# Polrmt DNA-directed RNA polymerase, mitochondrial, Mus musculus [Q8BKF1]

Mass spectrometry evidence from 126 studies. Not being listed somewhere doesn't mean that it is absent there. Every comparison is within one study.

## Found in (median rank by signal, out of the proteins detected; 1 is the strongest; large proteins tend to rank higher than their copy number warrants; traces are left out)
• Hepa 1-6 cells — no. 320 of 7800 (1 study)
• pericytes — no. 680 of 5000 (1 study)
• lung tumor — no. 1400 of 5500 (1 study)
• cancer-associated fibroblasts — no. 1500 of 5500 (1 study)
• NIH-3T3 cells — no. 1800 of 6200 (4 studies, 200 to 4300)
• Neuro-2a cells — no. 2200 of 7200 (2 studies, 1900 to 2400)
• lung adenocarcinoma cells — no. 2000 of 5500 (1 study)
• immortalized bone marrow-derived macrophages — no. 2000 of 5100 (1 study)
• hepatoma cells — no. 3000 of 8600 (1 study)
• adipose tissue — no. 2600 of 6500 (1 study)
• heart left ventricle — no. 2300 of 5100 (1 study)
• NSC-34 cells — no. 2600 of 6300 (1 study)
• ML-1 cells — no. 2800 of 7000 (1 study)
• colon epithelial cells — no. 2800 of 6800 (3 studies, 1500 to 4300)
• B16-F10 cells — no. 3000 of 7400 (1 study)
• E0771 cells — no. 2700 of 6000 (1 study)
• heart — no. 2700 of 5900 (5 studies, 1000 to 3800)
• embryonic stem cells — no. 2900 of 6400 (11 studies, middle half 2500 to 3900)
• cardiomyocytes — no. 2700 of 5800 (2 studies, 2400 to 3100)
• soleus muscle — no. 2400 of 4200 (1 study)
• activated CD4+ T cells — no. 2500 of 4600 (2 studies, 1800 to 3100)
• kidney — no. 3300 of 8100 (4 studies, 1400 to 5200)
• astrocytes — no. 2800 of 5500 (1 study)
• intestinal organoids — no. 2800 of 5300 (2 studies, 1900 to 3600)
• intestine — no. 2600 of 4500 (1 study)
• brown adipose tissue — no. 2700 of 4700 (3 studies, 1700 to 4600)
• colon epithelium (Mus musculus with Citrobacter rodentium) — no. 3300 of 6300 (1 study)
• mini-oocytes — no. 3300 of 6000 (1 study)
• oocytes — no. 2600 of 3700 (1 study)
• liver — no. 3600 of 6800 (12 studies, middle half 3200 to 4000)
• striatum — no. 4100 of 8800 (1 study)
• N9 microglia — no. 3500 of 6300 (1 study)
• hepatocytes — no. 3800 of 7100 (2 studies, 3500 to 4200)
• CD8+ T cells — no. 3800 of 6900 (6 studies, 3100 to 4700)
• stomach — no. 3900 of 7100 (1 study)
• embryonic fibroblasts — no. 3900 of 6800 (9 studies, middle half 3100 to 4400)
• brain — no. 4400 of 8600 (4 studies, 860 to 5900)
• LM3 cells — no. 3600 of 5800 (1 study)
• spleen — no. 3800 of 6100 (2 studies, 2100 to 5400)
• fibroblasts — no. 3400 of 4800 (1 study)
• IMG microglial cells — no. 4300 of 7700 (2 studies, 3600 to 4900)
• activated B cells — no. 4300 of 7800 (2 studies, 4100 to 4500)
• large intestine — no. 4300 of 7300 (1 study)
• MH22a cells — no. 4000 of 6300 (1 study)
• intestinal epithelial cells — no. 4400 of 7300 (1 study)
• cortical neurons — no. 4900 of 8600 (1 study)
• MIN6 cells — no. 4800 of 8300 (1 study)
• blood progenitor cells — no. 5000 of 8300 (1 study)
• spinal cord stem cell cultures — no. 4800 of 7700 (1 study)
• spermatogonia — no. 4700 of 7300 (1 study)
• CD4+ T cells — no. 4800 of 7100 (1 study)
• B cells — no. 5000 of 7500 (1 study)
• Th2 cells — no. 4900 of 7200 (1 study)
• somites — no. 5000 of 7500 (1 study)
• anterior presomitic mesoderm — no. 5200 of 7500 (1 study)

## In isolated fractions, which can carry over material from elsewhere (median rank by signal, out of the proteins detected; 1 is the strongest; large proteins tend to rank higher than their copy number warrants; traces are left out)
• heart, mitochondria — no. 890 of 3000 (1 study)

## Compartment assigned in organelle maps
• mitochondrion — kidney, liver, E14TG2a cells

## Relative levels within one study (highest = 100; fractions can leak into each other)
• lung 100, spleen 2
• heart 100, liver 75, kidney 56, brain 45, down to large intestine 33
• fractions of 4T1 cells: motile vesicles 100, blebbisomes 46, small extracellular vesicles 27, 2800 g pellet 7, down to large extracellular vesicles 3

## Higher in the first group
• primary B cells from mouse lymph nodes, activated in culture | LPS + IL-4 stimulation vs naive | 10-fold (n=3)
• primary B cells from mouse lymph nodes | activated vs naive | 3.4-fold (n=3)
• CD19+ B cells sorted from lymph nodes of adult C57BL/6 mice | LPS and IL-4 (24 h) vs naive | 3.1-fold (n=3)
• splenic CD23+ B cells from mice, purified and stimulated in vitro | TLR9 ligand added vs none, in wild-type B cells stimulated with anti-IgM and anti-CD40 | 1.4-fold (n=4)
• splenic CD23+ B cells from mice, purified and stimulated in vitro | TLR9 ligand added vs none, in Rock1 knockout B cells stimulated with anti-IgM and anti-CD40 | 1.5-fold (n=4)
• B cells purified from lymph nodes of adult C57BL/6 mice | anti-CD40 + IL-4 (40 h) vs naive | 3.8-fold (n=3)
• B cells purified from lymph nodes of adult C57BL/6 mice | anti-IgM (40 h) vs naive | 2.5-fold (n=3)
• B cells purified from lymph nodes of adult C57BL/6 mice | anti-IgM + anti-CD40 (40 h) vs naive | 3.9-fold (n=3)
• B cells purified from lymph nodes of adult C57BL/6 mice | anti-IgM + anti-CD40 + IL-4 (40 h) vs naive | 4.4-fold (n=3)
• B cells purified from lymph nodes of adult C57BL/6 mice | anti-IgM + IL-4 (40 h) vs naive | 5.1-fold (n=3)
• primary CD4+ T cells from mice transduced with an empty vector | CD3/CD28 activation for 24 h vs non-stimulated, empty vector | 2.6-fold (n=4)
• primary CD4+ T cells from mice transduced with an empty vector | CD3/CD28 activation for 48 h vs non-stimulated, empty vector | 3.1-fold (n=4)
• CD8+ T cells from wild-type mice | CD3/CD28 stimulation for 48 h vs not stimulated, Foxk1 knockout | 2.6-fold (n=4)
• EpCAM+ colonic epithelial cells sorted from distal colon of C57BL/6 mice | wild-type C. rodentium-attached cells (6 dpi) vs uninfected | 1.5-fold (n=3)
• EpCAM+ colonic epithelial cells sorted from distal colon of C57BL/6 mice | CRM12 C. rodentium-attached cells (6 dpi) vs uninfected | 1.6-fold (n=3)
• cultured mouse cells with mutant ZNG1 vs cultured mouse cells with wild-type ZNG1 | ZNG1 mutant vs wild type, both with Beng50 | 1.9-fold (n=4)
• mouse embryonic fibroblasts and early iPSC colonies during reprogramming with Yamanaka factors | CYLD-deficient vs wild-type, day 4 of reprogramming | 2.5-fold (n=3)
• mouse embryonic fibroblasts and early iPSC colonies during reprogramming with Yamanaka factors | day 3 vs day 0 of reprogramming, CYLD-deficient | 2.6-fold (n=3)
• immortalized mouse embryonic fibroblasts | Lonp1 siRNA knockdown vs non-targeting siRNA, both in Clpp knockout cells | quantified only in CLPP KO + LONP1 KD (n=3)
• mouse E14Tg2a embryonic stem cells | serum/LIF steady state vs 2iL ground state | 1.7-fold (n=3)
• mouse E14Tg2a embryonic stem cells | 2iL to serum/LIF for 3 days vs 2iL | 1.5-fold (n=3)
• ultrapure mitochondria isolated from hearts of 11-week-old mice | Ssbp1 knockout vs control | 2.6-fold (n=5)
• ultrapure mitochondria isolated from hearts of 17-week-old mice | Ssbp1 knockout vs control | 3.4-fold (n=5)
• intestinal epithelial cells isolated from the colon of mice | wild-type Citrobacter rodentium infection vs uninfected | 1.5-fold (n=2)
• kidney of C57BL/6J mice | 4 weeks vs 1 week of age | 1.6-fold (n=10)
• mitochondria isolated from liver of adult C3H/HeJ mice | DEN-induced tumor vs saline-treated liver | 7-fold (n=8)
• mitochondria isolated from liver of adult C3H/HeJ mice | DEN-induced tumor vs nontumor tissue of DEN-treated mice | 1.8-fold (n=9)
• liver tissue of adult male C57BL/6N mice on a chow diet | IMT vs vehicle, both on a chow diet | 4.3-fold (n=3)
• liver tissue of adult male C57BL/6N mice on a high-fat diet | IMT vs vehicle, both on a high-fat diet | 3.2-fold (n=3)
• ultrapure mitochondria isolated from liver of adult male C57BL/6N mice on a chow diet | IMT vs vehicle, both on a chow diet | 2.2-fold (n=3)
• ultrapure mitochondria isolated from liver of adult male C57BL/6N mice on a high-fat diet | IMT vs vehicle, both on a high-fat diet | 2-fold (n=3)
• liver of mice | liver-specific Lonp1 knockout vs wild type | 4.4-fold (n=3)
• cytoplasmic fraction of livers from 3-month-old C57BL/6 mice | hepatocyte-specific Atg7 knockout vs control | 1.7-fold
• mouse embryonic fibroblast (MEF) cells | osmotic stress (sucrose 450 mosm/L, 24 h) vs control medium, both mock transfected | 2.1-fold (n=5)
• mouse embryonic fibroblast (MEF) cells | osmotic stress (sucrose 450 mosm/L, 24 h) vs control medium, both Bpgm knockdown | 2.3-fold (n=5)
• allograft tumors of mouse melanoma cells grown in C57BL/6 mice | Ndufs4 knockout vs non-targeting control | 1.3-fold (n=4)
• oocyte-like cells (mini-oocytes) induced in culture from mouse embryonic stem cells vs fully grown oocytes collected from ovaries of mice | 4F mini-oocytes (day 21) vs in vivo fully grown oocytes | 2.7-fold (n=3)
• oocyte-like cells (mini-oocytes) induced in culture from mouse embryonic stem cells vs fully grown oocytes collected from ovaries of mice | 8F mini-oocytes (day 21) vs in vivo fully grown oocytes | 2.7-fold (n=3)
• sorted male germ cells from mouse testis | early pachytene vs zygotene spermatocytes | 1.7-fold (n=3)
• subcutaneous white adipose tissue of male C57BL/6J mice | cold (5 °C) vs thermoneutral (30 °C), 3 weeks | 1.6-fold (n=5)

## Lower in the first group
• splenic follicular B cells from mice, sorted and activated in culture with anti-IgM and IL-4 for 24 h | Myc knockout vs control | 1.9-fold (n=3)
• primary B cells from mouse lymph nodes, activated in culture | rapamycin vs no rapamycin, both with anti-IgM + anti-CD40 + IL-4 | 4.5-fold (n=3)
• brown adipose tissue of adult male C57BL/6J mice | diet-induced obesity (high-fat diet) vs normal chow control | quantified only in chow control (n=6)
• C2C12 mouse myoblast cell lysates | Igf2 GGCT motif deletion vs wild type | 1.5-fold
• EpCAM+ colonic epithelial cells sorted from distal colon of C57BL/6 mice | C. rodentium-attached vs non-attached cells, wild-type infection at 6 dpi | 1.5-fold (n=3)
• EpCAM+ colonic epithelial cells sorted from distal colon of C57BL/6 mice | C. rodentium-attached vs non-attached cells, CRM12 infection at 6 dpi | 1.3-fold (n=3)
• in vitro activated cytotoxic T lymphocytes from mouse, maintained in IL-2 | Usp30 knockout vs wild type, IL-2 maintained | 1.9-fold (n=4)
• in vitro activated cytotoxic T lymphocytes from mouse, maintained in IL-2 | Usp30 knockout vs wild type, both restimulated with anti-CD3 for 4.5 h | 1.9-fold (n=4)
• in vitro activated cytotoxic T lymphocytes from mouse, maintained in IL-2 | Usp30 knockout vs wild type, both restimulated with anti-CD3 for 4.5 h plus cycloheximide | 2.3-fold (n=4)
• mouse EPP2 pancreatic cancer cells with doxycycline-induced Cas9 | 50 nM rapamycin (40 h) vs DMSO in Ctu1 knockout cells | 1.9-fold (n=5)
• mouse EPP2 pancreatic cancer cells with doxycycline-induced Cas9 | 50 nM rapamycin (40 h) vs DMSO in Elp3 knockout cells | 2-fold (n=5)
• mouse embryonic stem cell-derived gastruloids | 96 h vs 0 h | 1.5-fold (n=3)
• NP-40 soluble fraction of left ventricles of 14-17 week old mice | Rbm20 R636Q knock-in vs wild type | 1.6-fold (n=6)
• liver of male C57BL/6 mice | CCl4 vs olive oil control | 1.4-fold (n=3)
• RAW264.7-Dox-Cas9 mouse macrophage cells with Cas9 induced by doxycycline | Psmb7 knockout vs ROSA control knockout, both stimulated with LPS | 2.2-fold (n=3)
• sorted male germ cells from mouse testis | round spermatids vs late diplotene spermatocytes | 4.9-fold (n=3)

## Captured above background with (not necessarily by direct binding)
• pull-downs with anti-gephyrin or control binders from cortex and hippocampus lysates of adult C57BL/6J mice | anti-gephyrin DARPin-hFc 27G2 pull-down vs control DARPin E3_5-hFc pull-down | quantified only in DARPin 27G2 (n=3, technical repeats)
• anti-FLAG pull-downs from crude mitochondria of heart of 13-week-old mice | Tfam-FLAG vs wild-type anti-FLAG pull-down, high-salt buffer | quantified only in FLAG high salt (n=4)
• streptavidin pull-downs with biotinylated RNA oligonucleotides from lysate of mouse NSC-34 cells | Biotin-pd7SK pull-down vs scrambled Biotin-scr control | 15-fold (n=3)

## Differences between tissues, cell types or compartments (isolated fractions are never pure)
• extracellular vesicles from mouse 4T1 breast cancer cells | MoVes vs small EVs | 4-fold higher (n=3)
• extracellular vesicles from mouse 4T1 breast cancer cells | MoVes vs large EVs | 28-fold higher (n=3)
• Mus musculus | kidney vs brain | 1.6-fold higher (n=2)
• Mus musculus | liver vs brain | 1.6-fold higher (n=2)
• Mus musculus | lung vs kidney | quantified only in lung (n=3)
• Mus musculus T-cell blasts | exosomes vs parental cell lysate | 5.7-fold higher (n=3)